Homo sapiens CAD (Multifunctional protein CAD) [P27708] (entries 1 to 294 of 1178)

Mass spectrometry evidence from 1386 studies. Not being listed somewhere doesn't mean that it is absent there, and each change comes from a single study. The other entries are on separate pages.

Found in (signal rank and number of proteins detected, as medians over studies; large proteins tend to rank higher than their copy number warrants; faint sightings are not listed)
CHME3 cells [no. 27 of 3800 (1 study)]
D283 Med cells [no. 44 of 9600 (1 study)]
stem cell-derived cerebral organoids [no. 35 of 5600 (1 study)]
A673 cells [no. 49 of 5900 (2 studies, 45 to 53)]
cervical squamous cell carcinoma cells [no. 59 of 6300 (1 study)]
OCI-Ly1 cells [no. 76 of 7900 (1 study)]
LM2 cells [no. 76 of 7400 (1 study)]
JJN-3 cells [no. 83 of 8400 (1 study)]
T2 cells [no. 63 of 4700 (1 study)]
Ewing sarcoma xenograft tumors (Homo sapiens with Mus musculus) [no. 69 of 5600 (1 study)]
KBM-7 cells [no. 82 of 7500 (1 study)]
MDA-MB-231-LM2 cells [no. 71 of 5600 (1 study)]
GP2d cells [no. 76 of 6200 (1 study)]
1BR3-hTERT cells [no. 85 of 7400 (1 study)]
lymphoblastoid cells [no. 68 of 3600 (2 studies, 38 to 98)]
oocytes [no. 50 of 1900 (1 study)]
GSC456 glioblastoma stem cells [no. 99 of 7000 (1 study)]
1321N1 cells [no. 120 of 11000 (1 study)]
RD cells (Homo sapiens with Enterovirus A71) [no. 62 of 2600 (1 study)]
HCCLM3 cells [no. 94 of 5800 (1 study)]
U1 cells (Homo sapiens with Human immunodeficiency virus 1) [no. 99 of 6400 (1 study)]
NALM-6 cells [no. 120 of 8100 (1 study)]
ovarian clear cell carcinoma cells [no. 100 of 6100 (1 study)]
low-grade serous ovarian cancer cells [no. 77 of 3400 (1 study)]
osteosarcoma cells [no. 120 of 7100 (1 study)]
SCC13 cells [no. 100 of 4400 (1 study)]
giant cell tumor of bone cells [no. 140 of 7000 (1 study)]
Patu-T cells [no. 87 of 2800 (1 study)]
A549-hACE2 cells (Homo sapiens with Severe acute respiratory syndrome coronavirus 2) [no. 140 of 6700 (1 study)]
A549 cells (Homo sapiens with Human adenovirus C serotype 5) [no. 130 of 5600 (1 study)]
SW480 and SW620 cells [no. 100 of 3700 (1 study)]
A549 cells (Homo sapiens with Simian adenovirus Y25 with Severe acute respiratory syndrome coronavirus 2) [no. 140 of 6400 (1 study)]
A549-hACE2 cells [no. 150 of 6700 (1 study)]
COR-L24 cells [no. 170 of 8500 (1 study)]
NT2-D1 cells [no. 140 of 4800 (1 study)]
LS180 cells [no. 210 of 11000 (1 study)]
NCI-H1568 cells [no. 170 of 7200 (1 study)]
bladder cancer cell lines [no. 140 of 4900 (1 study)]
SNU-C5 cells (Homo sapiens with Escherichia coli) [no. 200 of 9100 (1 study)]
renal proximal tubular epithelial cells (Homo sapiens with BK polyomavirus) [no. 180 of 7500 (1 study)]
renal proximal tubular epithelial cells [no. 180 of 7500 (1 study)]
Kasumi-1 cells [no. 140 of 4500 (3 studies, 95 to 210)]
Hep3B2.1-7 cells [no. 180 of 6600 (1 study)]
Panc 10.05 cells [no. 160 of 5500 (1 study)]
Burkitt lymphoma tumor [no. 150 of 4900 (1 study)]
PSN1 cells [no. 210 of 8900 (1 study)]
UM-UC-3 cells [no. 140 of 4100 (2 studies, 63 to 230)]
embryoid bodies [no. 190 of 7200 (1 study)]
differentiated neural progenitor cells [no. 170 of 5900 (1 study)]
SK-N-BE(2) cells (Homo sapiens with Human alphaherpesvirus 3) [no. 170 of 5600 (1 study)]
HL-60 cells [no. 150 of 4600 (6 studies, 55 to 780)]
urothelial cells (Homo sapiens with BK polyomavirus) [no. 200 of 7500 (1 study)]
urothelial cells [no. 200 of 7500 (1 study)]
NCI-H929 cells [no. 210 of 8500 (1 study)]
CHP-212 cells [no. 100 of 1900 (1 study)]
MEL202 R625G-DEG cells [no. 210 of 7900 (1 study)]
SKOV3-IP1 cells [no. 190 of 6300 (1 study)]
SNU-C5 cells [no. 210 of 8000 (1 study)]
U937 cells [no. 180 of 5400 (6 studies, 140 to 1000)]
JeKo-1 cells [no. 190 of 5500 (1 study)]
KG-1 cells [no. 200 of 6000 (1 study)]
Ewing sarcoma cells [no. 220 of 7300 (1 study)]
HEL92.1.7 cells [no. 200 of 5800 (1 study)]
SD-1 cells [no. 200 of 5700 (1 study)]
SaOS-2 cells [no. 190 of 5400 (2 studies, 40 to 340)]
iPS cells [no. 150 of 3400 (5 studies, 120 to 570)]
SW1710 cells [no. 130 of 2500 (1 study)]
ME-1 cells [no. 200 of 5800 (1 study)]
MCF7 and T47D cells [no. 230 of 7400 (1 study)]
KG-1a cells [no. 210 of 6000 (1 study)]
H9 embryonic stem cells [no. 180 of 4600 (1 study)]
RS4;11 cells [no. 200 of 5800 (1 study)]
VM-Cub-1 cells [no. 130 of 2400 (1 study)]
SW1463 cells [no. 260 of 8600 (1 study)]
LNCaP AI cells [no. 230 of 6700 (1 study)]
SCaBER cells [no. 210 of 5400 (1 study)]
UPMM3 cells [no. 160 of 3200 (1 study)]
MCF7-TR cells [no. 160 of 3100 (1 study)]
triple-negative breast cancer cells [no. 140 of 2300 (1 study)]
MOLT-4 cells [no. 220 of 5600 (2 studies, 140 to 290)]
IGROV1 cells [no. 210 of 5200 (1 study)]
ML-2 cells [no. 220 of 5800 (1 study)]
UPMM2 cells [no. 160 of 3000 (1 study)]
cultured cancer cells [no. 270 of 8300 (1 study)]
A549 cells (Homo sapiens with Influenza B virus) [no. 220 of 5300 (1 study)]
SIG-M5 cells [no. 220 of 5800 (1 study)]
LUHMES cells [no. 200 of 4700 (2 studies, 90 to 320)]
LS1034 cells [no. 270 of 7900 (1 study)]
92-1 cells [no. 160 of 2900 (1 study)]
pancreatic stellate cells [no. 200 of 4200 (1 study)]
embryonic stem cells [no. 260 of 7100 (6 studies, 85 to 770)]
SNU-423 cells [no. 250 of 6600 (1 study)]
NCM460 cells [no. 110 of 1300 (1 study)]
KYSE-270 cells [no. 280 of 8300 (1 study)]
cancer cell lines [no. 260 of 6900 (2 studies, 80 to 440)]
induced pluripotent stem cells [no. 260 of 7000 (20 studies, middle half 140 to 430)]
WM239A cells [no. 270 of 7200 (1 study)]
N/TERT keratinocytes [no. 220 of 4700 (1 study)]
OCI-AML2 cells [no. 230 of 5200 (2 studies, 150 to 310)]
NCI-H838 cells [no. 180 of 3100 (1 study)]
lentoid bodies [no. 300 of 8700 (1 study)]
naive pluripotent stem cells [no. 220 of 4300 (1 study)]
PC-3 cells [no. 260 of 5800 (10 studies, middle half 190 to 610)]
MDA-MB-468 cells [no. 250 of 5600 (5 studies, 110 to 340)]
OCI-AML5 cells [no. 260 of 5900 (1 study)]
cultured breast cell line [no. 280 of 6900 (1 study)]
kidney tubular epithelial cells [no. 330 of 9200 (1 study)]
ECRF24 cells [no. 200 of 3300 (1 study)]
HFFF2 cells (Homo sapiens with Human betaherpesvirus 5) [no. 290 of 6800 (1 study)]
A549-ACE2 cells [no. 260 of 5700 (3 studies, 250 to 730)]
HaCaT cells (Homo sapiens with Human alphaherpesvirus 1) [no. 260 of 5800 (1 study)]
Caco-2 cells (Homo sapiens with Severe acute respiratory syndrome coronavirus 2) [no. 250 of 5100 (4 studies, 110 to 360)]
A549-ACE2 cells (Homo sapiens with Severe acute respiratory syndrome coronavirus 2) [no. 270 of 5700 (3 studies, 220 to 790)]
iPSC-derived cardiac cells [no. 290 of 6800 (1 study)]
HFFF-TERT fibroblasts [no. 290 of 6900 (2 studies, 270 to 320)]
urothelial tumor cells [no. 220 of 3700 (1 study)]
SW1990 cells [no. 300 of 7000 (1 study)]
EOL-1 cells [no. 270 of 5900 (1 study)]
MM6 cells [no. 280 of 5900 (1 study)]
SKM-1 cells [no. 280 of 6000 (1 study)]
urothelial tumoroids [no. 220 of 3800 (1 study)]
MD55A3 cells [no. 320 of 7700 (1 study)]
HCT116 cells [no. 270 of 5400 (31 studies, middle half 220 to 600)]
HFFF-TERT fibroblasts (Homo sapiens with Vaccinia virus) [no. 300 of 6900 (2 studies, 270 to 340)]
K029A cells [no. 300 of 6600 (1 study)]
PLB-985 cells [no. 280 of 5900 (1 study)]
A-498 cells [no. 270 of 5300 (2 studies, 220 to 320)]
CD8+ CAR-T cells [no. 300 of 6400 (1 study)]
NB1 cells [no. 340 of 8300 (2 studies, 90 to 590)]
osteoblasts [no. 310 of 7100 (1 study)]
SET-2 cells [no. 290 of 5900 (1 study)]
dermal microvascular endothelial cells [no. 310 of 6700 (2 studies, 90 to 540)]
brain microvascular endothelial cells [no. 270 of 4900 (5 studies, 250 to 950)]
A2780 cells [no. 330 of 7300 (3 studies, 310 to 540)]
HAP1 cells [no. 330 of 7100 (11 studies, middle half 190 to 480)]
lung microvascular endothelial cells [no. 260 of 4600 (1 study)]
ES-2 cells [no. 270 of 4800 (1 study)]
CD34+ hematopoietic stem/progenitor cells [no. 330 of 7000 (1 study)]
SK-MEL-239 cells [no. 270 of 4700 (1 study)]
THP-1 macrophages (Homo sapiens with Vaccinia virus) [no. 340 of 7200 (1 study)]
U2OS cells [no. 290 of 5200 (18 studies, middle half 220 to 570)]
neuroblastoma cells [no. 210 of 2700 (2 studies, 130 to 290)]
fibroblasts (Homo sapiens with Murine respirovirus) [no. 350 of 7300 (1 study)]
tumor pericytes [no. 310 of 5600 (1 study)]
HFFF-TERT fibroblasts (Homo sapiens with human cytomegalovirus) [no. 320 of 5800 (1 study)]
MRC-5 cells (Homo sapiens with Simian adenovirus Y25 with Severe acute respiratory syndrome coronavirus 2) [no. 330 of 5900 (1 study)]
ACHN cells [no. 250 of 3400 (1 study)]
trophectoderm-like cells [no. 400 of 8600 (1 study)]
RC-K8 cells [no. 380 of 7800 (1 study)]
mesangial cells [no. 360 of 6800 (1 study)]
ChiPS4 cells [no. 270 of 3900 (1 study)]
A549 cells [no. 340 of 6200 (31 studies, middle half 220 to 690)]
Mono-Mac-6 cells [no. 340 of 6000 (1 study)]
Hs 578T cells [no. 330 of 5600 (2 studies, 220 to 440)]
SW480 cells [no. 360 of 6700 (8 studies, middle half 240 to 750)]
BJ-5ta cells [no. 350 of 6400 (1 study)]
HEK293T cells (Homo sapiens with Severe acute respiratory syndrome coronavirus 2) [no. 320 of 5200 (1 study)]
fibroblasts (Homo sapiens with human cytomegalovirus) [no. 360 of 6600 (1 study)]
iPSC-derived neuronal cells [no. 390 of 7600 (1 study)]
SUM159PT cells [no. 340 of 5600 (5 studies, 120 to 1100)]
2102Ep cells [no. 260 of 3200 (1 study)]
SK-MEL-28 cells [no. 380 of 7000 (2 studies, 230 to 520)]
breast cell lines [no. 220 of 2300 (1 study)]
AsPC-1 cells [no. 290 of 4000 (3 studies, 230 to 720)]
SeAx cells [no. 270 of 3500 (1 study)]
SiHa cells (Homo sapiens with Human papillomavirus type 16) [no. 290 of 3900 (1 study)]
Ishikawa cells [no. 340 of 5400 (2 studies, 170 to 510)]
PL-21 cells [no. 350 of 5700 (1 study)]
293T cells [no. 340 of 5400 (2 studies, 250 to 430)]
SW620 cells [no. 330 of 5000 (6 studies, 180 to 1000)]
NB4 cells [no. 330 of 4900 (2 studies, 190 to 470)]
TIG-3 cells [no. 390 of 6700 (1 study)]
ABC-1 cells [no. 270 of 3300 (1 study)]
iPSC-derived myoblasts [no. 360 of 5700 (1 study)]
medulloblastoma [no. 420 of 7700 (2 studies, 350 to 490)]
hepatic progenitor cells [no. 280 of 3400 (1 study)]
MIA PaCa-2 cells [no. 350 of 5200 (12 studies, middle half 200 to 440)]
SUIT-2.028 cells [no. 200 of 1700 (1 study)]
RKO cells [no. 360 of 5600 (8 studies, middle half 300 to 430)]
OKF6/TERT1 cells [no. 310 of 4100 (1 study)]
iPSC-derived cardiomyocyte differentiation culture [no. 320 of 4400 (1 study)]
A375 cells [no. 370 of 5600 (16 studies, middle half 270 to 510)]
articular chondrocytes [no. 420 of 7200 (1 study)]
lymphoma cell lines [no. 480 of 9100 (1 study)]
TT cells [no. 460 of 8100 (1 study)]
H1792 cells [no. 270 of 2900 (1 study)]
pleura [no. 380 of 5500 (1 study)]
Caco-2 cells [no. 340 of 4500 (7 studies, 210 to 1100)]
293T cells (Homo sapiens with Severe acute respiratory syndrome coronavirus 2) [no. 450 of 7600 (1 study)]
Ramos cells [no. 340 of 4500 (5 studies, 110 to 450)]
OV81.2 cells [no. 440 of 7200 (1 study)]
T-REx-293 cells [no. 440 of 7100 (2 studies, 300 to 580)]
HPNE cells [no. 370 of 4900 (1 study)]
LN-229 cells [no. 280 of 2900 (1 study)]
KMS-34 cells [no. 360 of 4700 (1 study)]
SW48 cells [no. 300 of 3400 (1 study)]
A1847 cells [no. 350 of 4400 (1 study)]
Flp-In 293 cells [no. 460 of 7700 (1 study)]
PC-3 and PC-3M cells [no. 270 of 2600 (1 study)]
BT-549 cells [no. 410 of 5900 (4 studies, 250 to 990)]
EGI-1 cells [no. 410 of 5800 (1 study)]
HEK293T cells [no. 380 of 4900 (49 studies, middle half 230 to 570)]
DKFZ-BT40 cells [no. 410 of 5600 (1 study)]
HFFF2 cells [no. 440 of 6700 (1 study)]
KM12L4a cells [no. 410 of 5600 (1 study)]
bone marrow mesenchymal progenitor cells [no. 320 of 3500 (1 study)]
medulloblastoma tumor [no. 510 of 8300 (1 study)]
HFFF-TERT fibroblasts (Homo sapiens with Human betaherpesvirus 5) [no. 470 of 7000 (2 studies, 310 to 620)]
H4 neuroglioma cells [no. 330 of 3500 (1 study)]
OSU-CLL cells [no. 160 of 840 (1 study)]
RD cells [no. 490 of 7700 (2 studies, 440 to 540)]
dermal lymphatic endothelial cells [no. 380 of 4600 (1 study)]
circulating osteoprogenitor cells [no. 300 of 2900 (1 study)]
T-ALL cells [no. 390 of 4800 (2 studies, 340 to 440)]
HPAC cells [no. 370 of 4300 (2 studies, 290 to 450)]
DAOY cells [no. 440 of 5900 (2 studies, 360 to 520)]
luminal progenitor cells [no. 440 of 5800 (1 study)]
liver sinusoidal endothelial cells [no. 470 of 6800 (1 study)]
OCI-AML3 cells [no. 380 of 4300 (3 studies, 230 to 880)]
SNU-475 cells [no. 190 of 1000 (1 study)]
iPSC-derived cardioids [no. 400 of 4600 (1 study)]
UPMD2 cells [no. 330 of 3200 (1 study)]
HBEC3-KT cells [no. 400 of 4600 (1 study)]
QBI-293 cells [no. 490 of 7000 (1 study)]
LM3 cells [no. 440 of 5300 (1 study)]
SH-SY5Y cells [no. 510 of 7100 (15 studies, middle half 280 to 730)]
endothelial cells [no. 310 of 2700 (2 studies, 79 to 550)]
tumor [no. 480 of 6200 (1 study)]
bone marrow mesenchymal stem cells [no. 450 of 5500 (2 studies, 190 to 720)]
AC16 cells [no. 490 of 6500 (2 studies, 360 to 620)]
HPDE cells [no. 310 of 2500 (1 study)]
WPMY-1 cells [no. 340 of 3100 (1 study)]
trophectoderm stem cells [no. 340 of 3000 (1 study)]
THP-1 cells (Homo sapiens with Semliki Forest virus) [no. 430 of 4900 (1 study)]
UMRC-2 cells [no. 300 of 2400 (1 study)]
SF188 cells [no. 330 of 2800 (1 study)]
SK-N-SH cells (Homo sapiens with Severe acute respiratory syndrome coronavirus 2) [no. 420 of 4600 (1 study)]
trophoblast stem cells [no. 450 of 5200 (2 studies, 320 to 580)]
K562 cells [no. 480 of 5900 (23 studies, middle half 300 to 760)]
MOLM-13 cells [no. 440 of 4800 (4 studies, 270 to 540)]
pancreatic cancer cells [no. 500 of 6300 (3 studies, 420 to 740)]
Expi293F cells [no. 370 of 3400 (1 study)]
A549 cells (Homo sapiens with Influenza A virus) [no. 540 of 7100 (4 studies, 250 to 1200)]
Caki-1 cells [no. 340 of 2800 (2 studies, 320 to 350)]
NUGC cells [no. 300 of 2200 (1 study)]
U-87 MG cells [no. 460 of 5200 (4 studies, 280 to 740)]
iPSC-derived neural cells [no. 590 of 8300 (1 study)]
epithelial cells [no. 340 of 2900 (1 study)]
gastric cancer cell lines [no. 570 of 7500 (1 study)]
HUVEC-CS cells [no. 510 of 5900 (1 study)]
iPSC-derived retinal pigment epithelium [no. 580 of 7600 (1 study)]
HEK293 cells [no. 490 of 5400 (53 studies, middle half 300 to 630)]
HD-MB03 cells [no. 440 of 4300 (2 studies, 390 to 490)]
Caki-2 cells [no. 310 of 2100 (2 studies, 230 to 380)]
HT-29 cells [no. 570 of 7100 (6 studies, 340 to 970)]
BT-474 cells [no. 510 of 5800 (4 studies, 140 to 760)]
CD34+ bone marrow cells [no. 430 of 4100 (1 study)]
Jurkat cells [no. 520 of 5900 (18 studies, middle half 390 to 870)]
CaOV3 cells [no. 480 of 5000 (1 study)]
DLD-1 cells [no. 440 of 4200 (8 studies, middle half 290 to 600)]
HEK293T cells (Homo sapiens with Human immunodeficiency virus 2) [no. 200 of 820 (1 study)]
MDA-MB-231 cells [no. 440 of 4100 (40 studies, middle half 250 to 620)]
UT-7 cells [no. 520 of 5900 (1 study)]
HLE-B3 cells [no. 470 of 4600 (1 study)]
SQ20B cells [no. 390 of 3200 (1 study)]
B-ALL cells [no. 300 of 1800 (1 study)]
ovarian carcinoma [no. 460 of 4400 (1 study)]
SK-HEP-1 cells [no. 420 of 3600 (1 study)]
retinal pigment epithelium [no. 590 of 7100 (1 study)]
RPMI-8226 cells [no. 490 of 4900 (3 studies, 350 to 500)]
H1299 cells [no. 600 of 7300 (3 studies, 440 to 770)]
pericytes [no. 570 of 6500 (1 study)]
ERα-CALUX cells [no. 490 of 4700 (1 study)]
prostate tumor orthograft (Homo sapiens with Mus musculus) [no. 390 of 3000 (1 study)]
RPTEC/TERT1 cells [no. 420 of 3300 (2 studies, 410 to 430)]
WM-266-4 cells [no. 360 of 2500 (1 study)]
SK-N-BE(2) cells [no. 590 of 6600 (2 studies, 160 to 1000)]
CHLA-266 cells [no. 380 of 2700 (1 study)]
NT2 cells [no. 570 of 6100 (2 studies, 550 to 600)]
EA.hy926 cells [no. 660 of 7900 (2 studies, 510 to 800)]
HMC3 cells [no. 670 of 8100 (2 studies, 130 to 1200)]
Calu-3 cells (Homo sapiens with Severe acute respiratory syndrome coronavirus 2) [no. 640 of 7400 (4 studies, 200 to 1100)]
internal thoracic artery endothelial cells [no. 410 of 3000 (1 study)]
HEK293T cells (Homo sapiens with Human immunodeficiency virus 1) [no. 210 of 800 (1 study)]
NCH82 cells [no. 380 of 2600 (1 study)]
RMG-1 cells [no. 380 of 2500 (1 study)]
HEK293A cells [no. 500 of 4400 (1 study)]
bone marrow stromal stem cells [no. 460 of 3700 (1 study)]
MelJuSo cells [no. 540 of 5000 (2 studies, 310 to 770)]
DU145 cells [no. 600 of 6200 (2 studies, 450 to 750)]
iPSC-derived midbrain progenitor cells [no. 620 of 6700 (1 study)]
LNCaP-abl cells [no. 330 of 1900 (1 study)]
HMy2.C1R cells [no. 680 of 7700 (1 study)]
451Lu cells [no. 480 of 4000 (1 study)]